# Macaca mulatta LAMC2 Laminin subunit gamma-2

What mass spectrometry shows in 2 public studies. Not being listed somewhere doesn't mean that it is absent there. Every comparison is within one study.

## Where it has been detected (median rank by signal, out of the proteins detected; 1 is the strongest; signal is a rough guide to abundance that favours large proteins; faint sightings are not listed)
fallopian tube: no. 2900 of 6400 (1 study)
stomach: no. 3800 of 6600 (1 study)
skin of back: no. 3500 of 5300 (1 study)
pituitary gland: no. 4100 of 7200 (1 study)
thymus: no. 4300 of 6800 (1 study)

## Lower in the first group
gestation day 110 vs day 85, in albumin-depleted amniotic fluid from pregnant rhesus macaques: 2× (n=7)
gestation day 135 vs day 85, in albumin-depleted amniotic fluid from pregnant rhesus macaques: 1.6× (n=7)